## Fbxo31 F-box only protein 31 in Mus musculus

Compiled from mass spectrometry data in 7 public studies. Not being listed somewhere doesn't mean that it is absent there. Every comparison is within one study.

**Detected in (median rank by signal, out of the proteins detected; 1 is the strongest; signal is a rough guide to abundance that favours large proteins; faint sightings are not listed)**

- striatum — #4400 of 7000 (2 studies, 3500 to 5400)
- brain — #5500 of 9700 (2 studies, 5300 to 5600)
- kidney — #6200 of 11000 (1 study)
- liver — #6600 of 11000 (1 study)

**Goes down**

- livers of adult female mice after 24 h fasting | hepatocyte Tsc1 knockout with RagA GTP vs wild type | 1.4× (n=4)

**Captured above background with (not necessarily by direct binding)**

- anti-GFP pull-downs from mouse CAD cells | IRSp53-GFP pull-down vs GFP alone, both untreated | quantified only in IRSp53 untreated (n=5)

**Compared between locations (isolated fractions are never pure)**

- Mus musculus | kidney vs brain | 1.4× lower (n=2)
- Mus musculus | liver vs brain | 1.7× lower (n=2)

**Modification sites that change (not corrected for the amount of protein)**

- S33 phosphorylation (Q3TQF0): mouse 3T3-L1 adipocytes differentiated in culture | dexamethasone vs untreated, both insulin-stimulated | 4.2× higher (n=4)
- S33 phosphorylation (Q3TQF0): mouse 3T3-L1 adipocytes differentiated in culture | dexamethasone vs untreated, both unstimulated | 3.5× higher (n=4)
- T28 phosphorylation (Q3TQF0): mouse 3T3-L1 adipocytes differentiated in culture | dexamethasone vs untreated, both insulin-stimulated | 4.5× higher (n=4)
- T37 phosphorylation (Q3TQF0): mouse 3T3-L1 adipocytes differentiated in culture | dexamethasone vs untreated, both unstimulated | 4× higher (n=4)